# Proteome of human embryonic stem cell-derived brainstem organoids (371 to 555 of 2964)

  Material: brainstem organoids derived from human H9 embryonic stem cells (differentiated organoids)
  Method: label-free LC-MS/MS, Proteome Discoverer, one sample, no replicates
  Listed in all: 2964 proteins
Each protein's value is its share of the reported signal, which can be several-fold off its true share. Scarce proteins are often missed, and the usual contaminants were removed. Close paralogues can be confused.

{"rank": 371, "gene": "TMPO", "protein_id": "P42166", "name": "Lamina-associated polypeptide 2, isoform alpha", "abundance (%)": 0.035}
{"rank": 372, "gene": "IDH2", "protein_id": "P48735", "name": "Isocitrate dehydrogenase [NADP], mitochondrial", "abundance (%)": 0.034}
{"rank": 373, "gene": "SEPTIN9", "protein_id": "Q9UHD8", "name": "Septin-9", "abundance (%)": 0.034}
{"rank": 374, "gene": "SYNCRIP", "protein_id": "O60506", "name": "Heterogeneous nuclear ribonucleoprotein Q", "abundance (%)": 0.034}
{"rank": 375, "gene": "AKR1B1", "protein_id": "P15121", "name": "Aldo-keto reductase family 1 member B1", "abundance (%)": 0.034}
{"rank": 376, "gene": "FUS", "protein_id": "P35637", "name": "RNA-binding protein FUS", "abundance (%)": 0.034}
{"rank": 377, "gene": "POTEKP", "protein_id": "Q9BYX7", "name": "Putative beta-actin-like protein 3", "abundance (%)": 0.033}
{"rank": 378, "gene": "WDR1", "protein_id": "O75083", "name": "WD repeat-containing protein 1", "abundance (%)": 0.033}
{"rank": 379, "gene": "SRRM2", "protein_id": "Q9UQ35", "name": "Serine/arginine repetitive matrix protein 2", "abundance (%)": 0.033}
{"rank": 380, "gene": "HADHA", "protein_id": "P40939", "name": "Trifunctional enzyme subunit alpha, mitochondrial", "abundance (%)": 0.033}
{"rank": 381, "gene": "CHD4", "protein_id": "Q14839", "name": "Chromodomain-helicase-DNA-binding protein 4", "abundance (%)": 0.033}
{"rank": 382, "gene": "GMPS", "protein_id": "P49915", "name": "GMP synthase [glutamine-hydrolyzing]", "abundance (%)": 0.033}
{"rank": 383, "gene": "SRP9", "protein_id": "P49458", "name": "Signal recognition particle 9 kDa protein", "abundance (%)": 0.033}
{"rank": 384, "gene": "UQCRC1", "protein_id": "P31930", "name": "Cytochrome b-c1 complex subunit 1, mitochondrial", "abundance (%)": 0.033}
{"rank": 385, "gene": "TOP1", "protein_id": "P11387", "name": "DNA topoisomerase 1", "abundance (%)": 0.033}
{"rank": 386, "gene": "EIF4A3", "protein_id": "P38919", "name": "Eukaryotic initiation factor 4A-III", "abundance (%)": 0.033}
{"rank": 387, "gene": "GGH", "protein_id": "Q92820", "name": "Gamma-glutamyl hydrolase", "abundance (%)": 0.033}
{"rank": 388, "gene": "GARS1", "protein_id": "P41250", "name": "Glycine--tRNA ligase", "abundance (%)": 0.033}
{"rank": 389, "gene": "ACTR1A", "protein_id": "P61163", "name": "Alpha-centractin", "abundance (%)": 0.032}
{"rank": 390, "gene": "SF3B2", "protein_id": "Q13435", "name": "Splicing factor 3B subunit 2", "abundance (%)": 0.032}
{"rank": 391, "gene": "ACOT7", "protein_id": "O00154", "name": "Cytosolic acyl coenzyme A thioester hydrolase", "abundance (%)": 0.032}
{"rank": 392, "gene": "TARDBP", "protein_id": "Q13148", "name": "TAR DNA-binding protein 43", "abundance (%)": 0.032}
{"rank": 393, "gene": "PSMC5", "protein_id": "P62195", "name": "26S proteasome regulatory subunit 8", "abundance (%)": 0.032}
{"rank": 394, "gene": "NARS1", "protein_id": "O43776", "name": "Asparagine--tRNA ligase, cytoplasmic", "abundance (%)": 0.032}
{"rank": 395, "gene": "ACO2", "protein_id": "Q99798", "name": "Aconitate hydratase, mitochondrial", "abundance (%)": 0.032}
{"rank": 396, "gene": "CNDP2", "protein_id": "Q96KP4", "name": "Cytosolic non-specific dipeptidase", "abundance (%)": 0.032}
{"rank": 397, "gene": "EFTUD2", "protein_id": "Q15029", "name": "116 kDa U5 small nuclear ribonucleoprotein component", "abundance (%)": 0.032}
{"rank": 398, "gene": "TRA2B", "protein_id": "P62995", "name": "Transformer-2 protein homolog beta", "abundance (%)": 0.031}
{"rank": 399, "gene": "RAB7A", "protein_id": "P51149", "name": "Ras-related protein Rab-7a", "abundance (%)": 0.031}
{"rank": 400, "gene": "RBP1", "protein_id": "P09455", "name": "Retinol-binding protein 1", "abundance (%)": 0.031}
{"rank": 401, "gene": "GART", "protein_id": "P22102", "name": "Trifunctional purine biosynthetic protein adenosine-3", "abundance (%)": 0.031}
{"rank": 402, "gene": "TMED10", "protein_id": "P49755", "name": "Transmembrane emp24 domain-containing protein 10", "abundance (%)": 0.031}
{"rank": 403, "gene": "PFAS", "protein_id": "O15067", "name": "Phosphoribosylformylglycinamidine synthase", "abundance (%)": 0.031}
{"rank": 404, "gene": "IMMT", "protein_id": "Q16891", "name": "MICOS complex subunit MIC60", "abundance (%)": 0.031}
{"rank": 405, "gene": "COPA", "protein_id": "P53621", "name": "Coatomer subunit alpha", "abundance (%)": 0.031}
{"rank": 406, "gene": "RPS29", "protein_id": "P62273", "name": "Small ribosomal subunit protein uS14", "abundance (%)": 0.031}
{"rank": 407, "gene": "HNRNPUL1", "protein_id": "Q9BUJ2", "name": "Heterogeneous nuclear ribonucleoprotein U-like protein 1", "abundance (%)": 0.03}
{"rank": 408, "gene": "RPL35A", "protein_id": "P18077", "name": "Large ribosomal subunit protein eL33", "abundance (%)": 0.03}
{"rank": 409, "gene": "PSMA3", "protein_id": "P25788", "name": "Proteasome subunit alpha type-3", "abundance (%)": 0.03}
{"rank": 410, "gene": "NAP1L1", "protein_id": "P55209", "name": "Nucleosome assembly protein 1-like 1", "abundance (%)": 0.03}
{"rank": 411, "gene": "CCAR2", "protein_id": "Q8N163", "name": "Cell cycle and apoptosis regulator protein 2", "abundance (%)": 0.03}
{"rank": 412, "gene": "SEPTIN7", "protein_id": "Q16181", "name": "Septin-7", "abundance (%)": 0.03}
{"rank": 413, "gene": "ATP5F1C", "protein_id": "P36542", "name": "ATP synthase F(1) complex subunit gamma, mitochondrial", "abundance (%)": 0.03}
{"rank": 414, "gene": "TAGLN3", "protein_id": "Q9UI15", "name": "Transgelin-3", "abundance (%)": 0.03}
{"rank": 415, "gene": "BANF1", "protein_id": "O75531", "name": "Barrier-to-autointegration factor", "abundance (%)": 0.03}
{"rank": 416, "gene": "DLD", "protein_id": "P09622", "name": "Dihydrolipoyl dehydrogenase, mitochondrial", "abundance (%)": 0.03}
{"rank": 417, "gene": "SET", "protein_id": "Q01105", "name": "Protein SET", "abundance (%)": 0.029}
{"rank": 418, "gene": "PAK2", "protein_id": "Q13177", "name": "Serine/threonine-protein kinase PAK 2", "abundance (%)": 0.029}
{"rank": 419, "gene": "RPL34", "protein_id": "P49207", "name": "Large ribosomal subunit protein eL34", "abundance (%)": 0.029}
{"rank": 420, "gene": "UQCRC2", "protein_id": "P22695", "name": "Cytochrome b-c1 complex subunit 2, mitochondrial", "abundance (%)": 0.029}
{"rank": 421, "gene": "EEF1B2", "protein_id": "P24534", "name": "Elongation factor 1-beta", "abundance (%)": 0.029}
{"rank": 422, "gene": "APEX1", "protein_id": "P27695", "name": "DNA repair nuclease/redox regulator APEX1", "abundance (%)": 0.028}
{"rank": 423, "gene": "SF3B1", "protein_id": "O75533", "name": "Splicing factor 3B subunit 1", "abundance (%)": 0.028}
{"rank": 424, "gene": "LRRC47", "protein_id": "Q8N1G4", "name": "Leucine-rich repeat-containing protein 47", "abundance (%)": 0.028}
{"rank": 425, "gene": "RPN2", "protein_id": "P04844", "name": "Dolichyl-diphosphooligosaccharide--protein glycosyltransferase subunit 2", "abundance (%)": 0.028}
{"rank": 426, "gene": "NPEPPS", "protein_id": "P55786", "name": "Puromycin-sensitive aminopeptidase", "abundance (%)": 0.028}
{"rank": 427, "gene": "PGLS", "protein_id": "O95336", "name": "6-phosphogluconolactonase", "abundance (%)": 0.028}
{"rank": 428, "gene": "TRAP1", "protein_id": "Q12931", "name": "Heat shock protein 75 kDa, mitochondrial", "abundance (%)": 0.028}
{"rank": 429, "gene": "TBCA", "protein_id": "O75347", "name": "Tubulin-specific chaperone A", "abundance (%)": 0.028}
{"rank": 430, "gene": "YBX1", "protein_id": "P67809", "name": "Y-box-binding protein 1", "abundance (%)": 0.027}
{"rank": 431, "gene": "IGF2BP2", "protein_id": "Q9Y6M1", "name": "Insulin-like growth factor 2 mRNA-binding protein 2", "abundance (%)": 0.027}
{"rank": 432, "gene": "COX5B", "protein_id": "P10606", "name": "Cytochrome c oxidase subunit 5B, mitochondrial", "abundance (%)": 0.027}
{"rank": 433, "gene": "DDOST", "protein_id": "P39656", "name": "Dolichyl-diphosphooligosaccharide--protein glycosyltransferase 48 kDa subunit", "abundance (%)": 0.027}
{"rank": 434, "gene": "NUDC", "protein_id": "Q9Y266", "name": "Nuclear migration protein nudC", "abundance (%)": 0.027}
{"rank": 435, "gene": "TLN1", "protein_id": "Q9Y490", "name": "Talin-1", "abundance (%)": 0.027}
{"rank": 436, "gene": "FH", "protein_id": "P07954", "name": "Fumarate hydratase, mitochondrial", "abundance (%)": 0.027}
{"rank": 437, "gene": "PRPF8", "protein_id": "Q6P2Q9", "name": "Pre-mRNA-processing-splicing factor 8", "abundance (%)": 0.027}
{"rank": 438, "gene": "JPT1", "protein_id": "Q9UK76", "name": "Jupiter microtubule associated homolog 1", "abundance (%)": 0.027}
{"rank": 439, "gene": "SMARCA5", "protein_id": "O60264", "name": "SWI/SNF-related matrix-associated actin-dependent regulator of chromatin subfamily A member 5", "abundance (%)": 0.027}
{"rank": 440, "gene": "RBBP4", "protein_id": "Q09028", "name": "Histone-binding protein RBBP4", "abundance (%)": 0.027}
{"rank": 441, "gene": "PUF60", "protein_id": "Q9UHX1", "name": "Poly(U)-binding-splicing factor PUF60", "abundance (%)": 0.027}
{"rank": 442, "gene": "MCM7", "protein_id": "P33993", "name": "DNA replication licensing factor MCM7", "abundance (%)": 0.027}
{"rank": 443, "gene": "DDB1", "protein_id": "Q16531", "name": "DNA damage-binding protein 1", "abundance (%)": 0.026}
{"rank": 444, "gene": "EIF3I", "protein_id": "Q13347", "name": "Eukaryotic translation initiation factor 3 subunit I", "abundance (%)": 0.026}
{"rank": 445, "gene": "KLC1", "protein_id": "Q07866", "name": "Kinesin light chain 1", "abundance (%)": 0.026}
{"rank": 446, "gene": "RANGAP1", "protein_id": "P46060", "name": "Ran GTPase-activating protein 1", "abundance (%)": 0.026}
{"rank": 447, "gene": "FLNC", "protein_id": "Q14315", "name": "Filamin-C", "abundance (%)": 0.026}
{"rank": 448, "gene": "PCMT1", "protein_id": "P22061", "name": "Protein-L-isoaspartate(D-aspartate) O-methyltransferase", "abundance (%)": 0.026}
{"rank": 449, "gene": "SNRPD1", "protein_id": "P62314", "name": "Small nuclear ribonucleoprotein Sm D1", "abundance (%)": 0.026}
{"rank": 450, "gene": "DBN1", "protein_id": "Q16643", "name": "Drebrin", "abundance (%)": 0.026}
{"rank": 451, "gene": "SNRPD2", "protein_id": "P62316", "name": "Small nuclear ribonucleoprotein Sm D2", "abundance (%)": 0.026}
{"rank": 452, "gene": "SARNP", "protein_id": "P82979", "name": "SAP domain-containing ribonucleoprotein", "abundance (%)": 0.026}
{"rank": 453, "gene": "ACTBL2", "protein_id": "Q562R1", "name": "Beta-actin-like protein 2", "abundance (%)": 0.026}
{"rank": 454, "gene": "PSMD7", "protein_id": "P51665", "name": "26S proteasome non-ATPase regulatory subunit 7", "abundance (%)": 0.026}
{"rank": 455, "gene": "RPL36", "protein_id": "Q9Y3U8", "name": "Large ribosomal subunit protein eL36", "abundance (%)": 0.026}
{"rank": 456, "gene": "PRPS1", "protein_id": "P60891", "name": "Ribose-phosphate pyrophosphokinase 1", "abundance (%)": 0.026}
{"rank": 457, "gene": "TOP2A", "protein_id": "P11388", "name": "DNA topoisomerase 2-alpha", "abundance (%)": 0.026}
{"rank": 458, "gene": "ATIC", "protein_id": "P31939", "name": "Bifunctional purine biosynthesis protein ATIC", "abundance (%)": 0.026}
{"rank": 459, "gene": "PYCR1", "protein_id": "P32322", "name": "Pyrroline-5-carboxylate reductase 1, mitochondrial", "abundance (%)": 0.026}
{"rank": 460, "gene": "CTBP1", "protein_id": "Q13363", "name": "C-terminal-binding protein 1", "abundance (%)": 0.025}
{"rank": 461, "gene": "SMARCC1", "protein_id": "Q92922", "name": "SWI/SNF complex subunit SMARCC1", "abundance (%)": 0.025}
{"rank": 462, "gene": "NOP56", "protein_id": "O00567", "name": "Nucleolar protein 56", "abundance (%)": 0.025}
{"rank": 463, "gene": "MSI1", "protein_id": "O43347", "name": "RNA-binding protein Musashi homolog 1", "abundance (%)": 0.025}
{"rank": 464, "gene": "CENPV", "protein_id": "Q7Z7K6", "name": "Centromere protein V", "abundance (%)": 0.025}
{"rank": 465, "gene": "PSPC1", "protein_id": "Q8WXF1", "name": "Paraspeckle component 1", "abundance (%)": 0.025}
{"rank": 466, "gene": "THRAP3", "protein_id": "Q9Y2W1", "name": "Thyroid hormone receptor-associated protein 3", "abundance (%)": 0.025}
{"rank": 467, "gene": "RPS26", "protein_id": "P62854", "name": "Small ribosomal subunit protein eS26", "abundance (%)": 0.025}
{"rank": 468, "gene": "KPNA2", "protein_id": "P52292", "name": "Importin subunit alpha-1", "abundance (%)": 0.025}
{"rank": 469, "gene": "HADH", "protein_id": "Q16836", "name": "Hydroxyacyl-coenzyme A dehydrogenase, mitochondrial", "abundance (%)": 0.024}
{"rank": 470, "gene": "ERLIN2", "protein_id": "O94905", "name": "Erlin-2", "abundance (%)": 0.024}
{"rank": 471, "gene": "CAND1", "protein_id": "Q86VP6", "name": "Cullin-associated NEDD8-dissociated protein 1", "abundance (%)": 0.024}
{"rank": 472, "gene": "CSE1L", "protein_id": "P55060", "name": "Exportin-2", "abundance (%)": 0.024}
{"rank": 473, "gene": "HK1", "protein_id": "P19367", "name": "Hexokinase-1", "abundance (%)": 0.024}
{"rank": 474, "gene": "ACP1", "protein_id": "P24666", "name": "Low molecular weight phosphotyrosine protein phosphatase", "abundance (%)": 0.024}
{"rank": 475, "gene": "PAFAH1B1", "protein_id": "P43034", "name": "Platelet-activating factor acetylhydrolase IB subunit beta", "abundance (%)": 0.024}
{"rank": 476, "gene": "SNU13", "protein_id": "P55769", "name": "NHP2-like protein 1", "abundance (%)": 0.024}
{"rank": 477, "gene": "SEC31A", "protein_id": "O94979", "name": "Protein transport protein Sec31A", "abundance (%)": 0.024}
{"rank": 478, "gene": "PSMD1", "protein_id": "Q99460", "name": "26S proteasome non-ATPase regulatory subunit 1", "abundance (%)": 0.024}
{"rank": 479, "gene": "PSMA2", "protein_id": "P25787", "name": "Proteasome subunit alpha type-2", "abundance (%)": 0.024}
{"rank": 480, "gene": "PDCD6IP", "protein_id": "Q8WUM4", "name": "Programmed cell death 6-interacting protein", "abundance (%)": 0.024}
{"rank": 481, "gene": "TPR", "protein_id": "P12270", "name": "Nucleoprotein TPR", "abundance (%)": 0.024}
{"rank": 482, "gene": "MAT2A", "protein_id": "P31153", "name": "S-adenosylmethionine synthase isoform type-2", "abundance (%)": 0.024}
{"rank": 483, "gene": "ATP2A2", "protein_id": "P16615", "name": "Sarcoplasmic/endoplasmic reticulum calcium ATPase 2", "abundance (%)": 0.023}
{"rank": 484, "gene": "NUTF2", "protein_id": "P61970", "name": "Nuclear transport factor 2", "abundance (%)": 0.023}
{"rank": 485, "gene": "DDX3X", "protein_id": "O00571", "name": "ATP-dependent RNA helicase DDX3X", "abundance (%)": 0.023}
{"rank": 486, "gene": "SAFB", "protein_id": "Q15424", "name": "Scaffold attachment factor B1", "abundance (%)": 0.023}
{"rank": 487, "gene": "WARS1", "protein_id": "P23381", "name": "Tryptophan--tRNA ligase, cytoplasmic", "abundance (%)": 0.023}
{"rank": 488, "gene": "ESD", "protein_id": "P10768", "name": "S-formylglutathione hydrolase", "abundance (%)": 0.023}
{"rank": 489, "gene": "MCM4", "protein_id": "P33991", "name": "DNA replication licensing factor MCM4", "abundance (%)": 0.023}
{"rank": 490, "gene": "STRAP", "protein_id": "Q9Y3F4", "name": "Serine-threonine kinase receptor-associated protein", "abundance (%)": 0.023}
{"rank": 491, "gene": "EIF2S3", "protein_id": "P41091", "name": "Eukaryotic translation initiation factor 2 subunit 3", "abundance (%)": 0.023}
{"rank": 492, "gene": "RPLP2", "protein_id": "P05387", "name": "Large ribosomal subunit protein P2", "abundance (%)": 0.023}
{"rank": 493, "gene": "SRI", "protein_id": "P30626", "name": "Sorcin", "abundance (%)": 0.022}
{"rank": 494, "gene": "GNS", "protein_id": "P15586", "name": "N-acetylglucosamine-6-sulfatase", "abundance (%)": 0.022}
{"rank": 495, "gene": "SOD2", "protein_id": "P04179", "name": "Superoxide dismutase [Mn], mitochondrial", "abundance (%)": 0.022}
{"rank": 496, "gene": "PSMD4", "protein_id": "P55036", "name": "26S proteasome non-ATPase regulatory subunit 4", "abundance (%)": 0.022}
{"rank": 497, "gene": "DCTN2", "protein_id": "Q13561", "name": "Dynactin subunit 2", "abundance (%)": 0.022}
{"rank": 498, "gene": "SRSF6", "protein_id": "Q13247", "name": "Serine/arginine-rich splicing factor 6", "abundance (%)": 0.022}
{"rank": 499, "gene": "APMAP", "protein_id": "Q9HDC9", "name": "Adipocyte plasma membrane-associated protein", "abundance (%)": 0.022}
{"rank": 500, "gene": "UGGT1", "protein_id": "Q9NYU2", "name": "UDP-glucose:glycoprotein glucosyltransferase 1", "abundance (%)": 0.022}
{"rank": 501, "gene": "CALM2", "protein_id": "P0DP24", "name": "Calmodulin-2", "abundance (%)": 0.022}
{"rank": 502, "gene": "ANXA2", "protein_id": "P07355", "name": "Annexin A2", "abundance (%)": 0.022}
{"rank": 503, "gene": "LRRC59", "protein_id": "Q96AG4", "name": "Leucine-rich repeat-containing protein 59", "abundance (%)": 0.022}
{"rank": 504, "gene": "DCTN1", "protein_id": "Q14203", "name": "Dynactin subunit 1", "abundance (%)": 0.022}
{"rank": 505, "gene": "ACTR2", "protein_id": "P61160", "name": "Actin-related protein 2", "abundance (%)": 0.022}
{"rank": 506, "gene": "YWHAB", "protein_id": "P31946", "name": "14-3-3 protein beta/alpha", "abundance (%)": 0.022}
{"rank": 507, "gene": "DNAJA1", "protein_id": "P31689", "name": "DnaJ homolog subfamily A member 1", "abundance (%)": 0.022}
{"rank": 508, "gene": "PAFAH1B2", "protein_id": "P68402", "name": "Platelet-activating factor acetylhydrolase IB subunit alpha2", "abundance (%)": 0.022}
{"rank": 509, "gene": "SUMO3", "protein_id": "P55854", "name": "Small ubiquitin-related modifier 3", "abundance (%)": 0.022}
{"rank": 510, "gene": "VARS1", "protein_id": "P26640", "name": "Valine--tRNA ligase", "abundance (%)": 0.022}
{"rank": 511, "gene": "ATP5PD", "protein_id": "O75947", "name": "ATP synthase peripheral stalk subunit d, mitochondrial", "abundance (%)": 0.021}
{"rank": 512, "gene": "PSMB4", "protein_id": "P28070", "name": "Proteasome subunit beta type-4", "abundance (%)": 0.021}
{"rank": 513, "gene": "IPO5", "protein_id": "O00410", "name": "Importin-5", "abundance (%)": 0.021}
{"rank": 514, "gene": "AKR7A2", "protein_id": "O43488", "name": "Aflatoxin B1 aldehyde reductase member 2", "abundance (%)": 0.021}
{"rank": 515, "gene": "ECH1", "protein_id": "Q13011", "name": "Delta(3,5)-Delta(2,4)-dienoyl-CoA isomerase, mitochondrial", "abundance (%)": 0.021}
{"rank": 516, "gene": "PFDN2", "protein_id": "Q9UHV9", "name": "Prefoldin subunit 2", "abundance (%)": 0.021}
{"rank": 517, "gene": "EZR", "protein_id": "P15311", "name": "Ezrin", "abundance (%)": 0.021}
{"rank": 518, "gene": "TXNDC5", "protein_id": "Q8NBS9", "name": "Thioredoxin domain-containing protein 5", "abundance (%)": 0.021}
{"rank": 519, "gene": "FUBP3", "protein_id": "Q96I24", "name": "Far upstream element-binding protein 3", "abundance (%)": 0.021}
{"rank": 520, "gene": "FLNB", "protein_id": "O75369", "name": "Filamin-B", "abundance (%)": 0.021}
{"rank": 521, "gene": "DYNLL1", "protein_id": "P63167", "name": "Dynein light chain 1, cytoplasmic", "abundance (%)": 0.021}
{"rank": 522, "gene": "CTSB", "protein_id": "P07858", "name": "Cathepsin B", "abundance (%)": 0.021}
{"rank": 523, "gene": "PSMB1", "protein_id": "P20618", "name": "Proteasome subunit beta type-1", "abundance (%)": 0.021}
{"rank": 524, "gene": "PSMD10", "protein_id": "O75832", "name": "26S proteasome non-ATPase regulatory subunit 10", "abundance (%)": 0.021}
{"rank": 525, "gene": "MAP4K4", "protein_id": "O95819", "name": "Mitogen-activated protein kinase kinase kinase kinase 4", "abundance (%)": 0.021}
{"rank": 526, "gene": "TPT1", "protein_id": "P13693", "name": "Translationally-controlled tumor protein", "abundance (%)": 0.021}
{"rank": 527, "gene": "GOT1", "protein_id": "P17174", "name": "Aspartate aminotransferase, cytoplasmic", "abundance (%)": 0.021}
{"rank": 528, "gene": "MAP4", "protein_id": "P27816", "name": "Microtubule-associated protein 4", "abundance (%)": 0.021}
{"rank": 529, "gene": "HSD17B10", "protein_id": "Q99714", "name": "3-hydroxyacyl-CoA dehydrogenase type-2", "abundance (%)": 0.021}
{"rank": 530, "gene": "PSMA7", "protein_id": "O14818", "name": "Proteasome subunit alpha type-7", "abundance (%)": 0.02}
{"rank": 531, "gene": "PLEC", "protein_id": "Q15149", "name": "Plectin", "abundance (%)": 0.02}
{"rank": 532, "gene": "CELF1", "protein_id": "Q92879", "name": "CUGBP Elav-like family member 1", "abundance (%)": 0.02}
{"rank": 533, "gene": "PHPT1", "protein_id": "Q9NRX4", "name": "14 kDa phosphohistidine phosphatase", "abundance (%)": 0.02}
{"rank": 534, "gene": "SNRNP70", "protein_id": "P08621", "name": "U1 small nuclear ribonucleoprotein 70 kDa", "abundance (%)": 0.02}
{"rank": 535, "gene": "SUPT16H", "protein_id": "Q9Y5B9", "name": "FACT complex subunit SPT16", "abundance (%)": 0.02}
{"rank": 536, "gene": "CS", "protein_id": "O75390", "name": "Citrate synthase, mitochondrial", "abundance (%)": 0.02}
{"rank": 537, "gene": "SMC3", "protein_id": "Q9UQE7", "name": "Structural maintenance of chromosomes protein 3", "abundance (%)": 0.02}
{"rank": 538, "gene": "RPS21", "protein_id": "P63220", "name": "Small ribosomal subunit protein eS21", "abundance (%)": 0.02}
{"rank": 539, "gene": "KIF5C", "protein_id": "O60282", "name": "Kinesin heavy chain isoform 5C", "abundance (%)": 0.02}
{"rank": 540, "gene": "LMAN1", "protein_id": "P49257", "name": "Protein ERGIC-53", "abundance (%)": 0.02}
{"rank": 541, "gene": "RPS24", "protein_id": "P62847", "name": "Small ribosomal subunit protein eS24", "abundance (%)": 0.019}
{"rank": 542, "gene": "CNN3", "protein_id": "Q15417", "name": "Calponin-3", "abundance (%)": 0.019}
{"rank": 543, "gene": "MSH2", "protein_id": "P43246", "name": "DNA mismatch repair protein Msh2", "abundance (%)": 0.019}
{"rank": 544, "gene": "EIF4H", "protein_id": "Q15056", "name": "Eukaryotic translation initiation factor 4H", "abundance (%)": 0.019}
{"rank": 545, "gene": "ALDH9A1", "protein_id": "P49189", "name": "4-trimethylaminobutyraldehyde dehydrogenase", "abundance (%)": 0.019}
{"rank": 546, "gene": "PSMB5", "protein_id": "P28074", "name": "Proteasome subunit beta type-5", "abundance (%)": 0.019}
{"rank": 547, "gene": "PSMD3", "protein_id": "O43242", "name": "26S proteasome non-ATPase regulatory subunit 3", "abundance (%)": 0.019}
{"rank": 548, "gene": "MYEF2", "protein_id": "Q9P2K5", "name": "Myelin expression factor 2", "abundance (%)": 0.019}
{"rank": 549, "gene": "SMC1A", "protein_id": "Q14683", "name": "Structural maintenance of chromosomes protein 1A", "abundance (%)": 0.019}
{"rank": 550, "gene": "GSPT1", "protein_id": "P15170", "name": "Eukaryotic peptide chain release factor GTP-binding subunit ERF3A", "abundance (%)": 0.019}
{"rank": 551, "gene": "CBX5", "protein_id": "P45973", "name": "Chromobox protein homolog 5", "abundance (%)": 0.019}
{"rank": 552, "gene": "SF3A1", "protein_id": "Q15459", "name": "Splicing factor 3A subunit 1", "abundance (%)": 0.019}
{"rank": 553, "gene": "BCLAF1", "protein_id": "Q9NYF8", "name": "Bcl-2-associated transcription factor 1", "abundance (%)": 0.019}
{"rank": 554, "gene": "STOML2", "protein_id": "Q9UJZ1", "name": "Stomatin-like protein 2, mitochondrial", "abundance (%)": 0.019}
{"rank": 555, "gene": "CDK1", "protein_id": "P06493", "name": "Cyclin-dependent kinase 1", "abundance (%)": 0.019}